Eif2s3y Eukaryotic translation initiation factor 2 subunit 3, Y-linked in Mus musculus

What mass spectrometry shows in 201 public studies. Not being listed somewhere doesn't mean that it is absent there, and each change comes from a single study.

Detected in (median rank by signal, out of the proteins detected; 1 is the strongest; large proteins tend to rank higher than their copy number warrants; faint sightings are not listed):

reticulocytes  rank 180 of 2000 (1 study)
spinal cord macrophages  rank 370 of 8400 (1 study)
mIMCD-3 cells  rank 290 of 4700 (1 study)
cytotoxic T cells  rank 380 of 6800 (3 studies, 370 to 430)
late 2-cell embryo  rank 400 of 5200 (2 studies, 390 to 410)
spermatocytes  rank 460 of 7000 (1 study)
activated B cells  rank 500 of 7800 (2 studies, 480 to 520)
MII oocytes  rank 440 of 5200 (2 studies, 390 to 480)
late 1-cell embryo  rank 470 of 5200 (2 studies, 410 to 530)
colon (Mus musculus with Citrobacter rodentium)  rank 460 of 4700 (1 study)
thymus  rank 610 of 7900 (2 studies, 540 to 690)
hematopoietic progenitor cells  rank 580 of 6600 (1 study)
hepatocytes  rank 570 of 4700 (2 studies, 480 to 660)
spermatogonia  rank 690 of 5900 (2 studies, 580 to 810)
pancreatic cancer organoids  rank 720 of 5100 (1 study)
round spermatids  rank 870 of 6100 (2 studies, 810 to 930)
microglia  rank 990 of 6300 (7 studies, 440 to 2700)
pancreas  rank 1100 of 7400 (2 studies, 480 to 1700)
muscle  rank 850 of 3500 (1 study)
testis  rank 1200 of 5900 (7 studies, 640 to 3900)
gastrocnemius muscle  rank 1100 of 4700 (2 studies, 1100 to 1200)
IMG microglial cells  rank 1500 of 7700 (2 studies, 1400 to 1600)
CGR8 cells  rank 1300 of 6000 (1 study)
quadriceps muscle  rank 1000 of 3700 (2 studies, 980 to 1100)
tendon  rank 1100 of 3000 (2 studies, 380 to 1800)
spleen  rank 1900 of 8100 (5 studies, 720 to 5300)
muscle-tendon junction  rank 1300 of 3400 (1 study)
spleen B cells  rank 1800 of 5900 (2 studies, 560 to 3000)
pancreatic islets  rank 2200 of 8500 (2 studies, 1800 to 2500)
skeletal muscle  rank 1400 of 3500 (6 studies, 1100 to 4500)
CD8+ T cells  rank 1900 of 6100 (6 studies, 280 to 4300)
lens fiber cells  rank 1200 of 2400 (1 study)
thoracic aorta  rank 2300 of 7900 (1 study)
bone marrow-derived macrophages  rank 2100 of 6300 (3 studies, 560 to 3100)
calvarial osteoblasts  rank 1800 of 4800 (1 study)
muscle stem cells  rank 2000 of 5900 (2 studies, 1100 to 2900)
NIH-3T3 cells  rank 2100 of 6200 (2 studies, 790 to 3300)
cortical GFP-negative cells  rank 1800 of 4700 (1 study)
pluripotent stem cells  rank 2200 of 7000 (1 study)
macrophages  rank 2000 of 5500 (2 studies, 860 to 3100)
Th17 cells  rank 1500 of 3100 (1 study)
pericytes  rank 2000 of 5000 (1 study)
bone marrow-derived dendritic cells  rank 1600 of 3200 (1 study)
astrocytes  rank 2400 of 6800 (2 studies, 1000 to 3700)
embryonic stem cells  rank 2100 of 5100 (16 studies, middle half 1700 to 2800)
lung neutrophils  rank 1900 of 4200 (1 study)
induced regulatory T cells  rank 1900 of 3800 (1 study)
brown adipose tissue  rank 2400 of 6100 (3 studies, 940 to 3000)
liver  rank 2300 of 5300 (50 studies, middle half 1500 to 3000)
hippocampal neurons  rank 2900 of 8000 (1 study)
B cells  rank 2600 of 6000 (1 study)
bone marrow neutrophils  rank 2200 of 4200 (1 study)
intestine  rank 2200 of 4500 (1 study)
jejunum  rank 2900 of 7600 (2 studies, 850 to 5000)
small intestine  rank 2800 of 6900 (1 study)
subcutaneous adipose tissue  rank 2600 of 6200 (2 studies, 2000 to 3300)
Paneth cells (Mus musculus with Salmonella enterica)  rank 2300 of 4600 (1 study)
cultured microglia  rank 2900 of 7000 (1 study)
lung  rank 3100 of 8000 (4 studies, 1400 to 4800)
visceral adipose tissue  rank 2800 of 6400 (2 studies, 2300 to 3400)
immortalized macrophages  rank 2500 of 4900 (1 study)
brain endothelial cells  rank 2600 of 5500 (1 study)
Paneth cells  rank 2400 of 4600 (1 study)
kidney  rank 2900 of 6700 (5 studies, 760 to 5300)
bone marrow  rank 3200 of 7600 (2 studies, 3000 to 3300)
Hoxb8-derived macrophages  rank 2700 of 5100 (2 studies, 2000 to 3500)
immortalized bone marrow-derived macrophages  rank 2500 of 4300 (4 studies, 2000 to 4400)
small intestine epithelium  rank 2700 of 4900 (1 study)
peritoneal mast cells  rank 2700 of 4700 (1 study)
left ventricle  rank 2800 of 4900 (3 studies, 2800 to 3400)
right ventricle  rank 2800 of 5000 (2 studies, 2800 to 2900)
glomerulus  rank 3400 of 7400 (2 studies, 2500 to 4300)
hippocampus  rank 3400 of 6900 (4 studies, 1900 to 5100)
paw skin  rank 3400 of 6900 (2 studies, 3000 to 3800)
large intestine  rank 3500 of 7300 (1 study)
left atrium  rank 3100 of 5500 (1 study)
distal colon  rank 3200 of 6000 (1 study)
heart left ventricle  rank 2800 of 4600 (2 studies, 2500 to 3200)
proximal colon  rank 3200 of 5900 (1 study)
ileum  rank 3300 of 6100 (1 study)
right atrium  rank 3100 of 5500 (1 study)
N9 microglia  rank 3400 of 6300 (1 study)
kidney glomerulus  rank 4200 of 8800 (1 study)
cardiac outflow tract  rank 3500 of 6200 (1 study)
adipose tissue  rank 3700 of 6500 (1 study)
peritoneal exudate cells  rank 3200 of 4700 (1 study)
skin fibroblasts  rank 3400 of 5400 (1 study)
CD4+ T cells  rank 3800 of 6600 (2 studies, 3700 to 4000)
AML cells  rank 3600 of 5600 (1 study)
splenic red pulp macrophages  rank 3800 of 6400 (1 study)
lung fibroblasts  rank 4000 of 7100 (1 study)
gonadal white adipocytes  rank 4200 of 7600 (1 study)
activated CD4+ T cells  rank 3300 of 4800 (1 study)
gonadal adipose tissue  rank 3900 of 6400 (1 study)
subcutaneous white adipose tissue  rank 3900 of 6100 (3 studies, 1100 to 3900)
lung adenocarcinoma cells  rank 3700 of 5500 (1 study)
hypothalamus  rank 3900 of 6000 (1 study)
forearm bone  rank 4100 of 6400 (1 study)
stomach  rank 4500 of 7700 (3 studies, 4100 to 5100)
diaphragm  rank 4200 of 6100 (1 study)
brain  rank 4900 of 8200 (2 studies, 3700 to 6200)
glomeruli  rank 5600 of 9700 (1 study)
cerebral cortex  rank 4800 of 7000 (1 study)
blood progenitor cells  rank 5500 of 8300 (1 study)
primary neurons  rank 6400 of 9200 (1 study)

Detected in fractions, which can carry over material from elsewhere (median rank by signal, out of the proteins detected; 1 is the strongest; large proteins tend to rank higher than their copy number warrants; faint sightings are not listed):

leptotene/zygotene spermatocytes, chromatin  rank 220 of 1700 (1 study)
stem cells, chromatin  rank 860 of 4300 (1 study)
gastrocnemius muscle, soluble fraction  rank 870 of 4300 (1 study)
gonadal white adipocytes, culture medium  rank 1600 of 6900 (1 study)

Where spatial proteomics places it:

nucleus  liver

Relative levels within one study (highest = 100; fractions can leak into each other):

microglia 100, cultured microglia 88
cerebellum 100, hippocampus 57, cerebral cortex 46
liver 100, kidney 51, brain 35

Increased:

primary B cells from mouse lymph nodes; activated vs naive: 2.2× (n=3)
CD19+ B cells sorted from lymph nodes of adult C57BL/6 mice; LPS and IL-4 (24 h) vs naive: 2× (n=3)
B cells purified from lymph nodes of adult C57BL/6 mice; anti-CD40 + IL-4 (40 h) vs naive: 2.2× (n=3)
B cells purified from lymph nodes of adult C57BL/6 mice; anti-IgM (40 h) vs naive: 2.2× (n=3)
B cells purified from lymph nodes of adult C57BL/6 mice; anti-IgM + anti-CD40 (40 h) vs naive: 2.3× (n=3)
B cells purified from lymph nodes of adult C57BL/6 mice; anti-IgM + anti-CD40 + IL-4 (40 h) vs naive: 2.7× (n=3)
B cells purified from lymph nodes of adult C57BL/6 mice; anti-IgM + IL-4 (40 h) vs naive: 2.5× (n=3)
bone marrow-derived macrophages from mice; LPS (48 h) vs untreated, wild type: 3.4× (n=3)
cultured mouse cells with wild-type ZNG1; Beng50 vs untreated, wild-type cells: 1.6× (n=4)
immortalized mouse embryonic fibroblasts; Clpp knockout vs control, both with non-targeting siRNA: quantified only in CLPP KO (n=3)
immortalized mouse embryonic fibroblasts; Clpp knockout plus Lonp1 knockdown vs control: quantified only in CLPP KO + LONP1 KD (n=3)
chromatin purified by SPACE from 46C mouse embryonic stem cells; 2i + LIF medium vs serum + LIF medium: 2.7× (n=2)
kidney of male mice; ischemia-reperfusion injury vs sham, both on control diet: 2.1× (n=3)
subcutaneous white adipose tissue of male C57BL/6J mice; cold (5 °C) vs thermoneutral (30 °C), 3 weeks: 1.6× (n=5)

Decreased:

mouse embryonic fibroblasts and early iPSC colonies during reprogramming with Yamanaka factors; CYLD-deficient vs wild-type, day 4 of reprogramming: 2.4× (n=3)
NP-40 soluble fraction of left ventricles of 14-17 week old mice; Rbm20 P635L knock-in vs wild type: 1.5× (n=6)
testes of adult mice; Mov10l1 conditional knockout vs littermate control: 1.7× (n=5)

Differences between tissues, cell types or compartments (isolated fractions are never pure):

Mus musculus; isolated brain endothelial cells vs full brain tissue: 1.9× higher (n=4)
Mus musculus; GFP-positive interneurons vs GFP-negative cells, both sham: 1.5× lower (n=6)
Mus musculus; kidney vs brain: 1.4× higher (n=2)
Mus musculus; liver vs brain: 2.8× higher (n=2)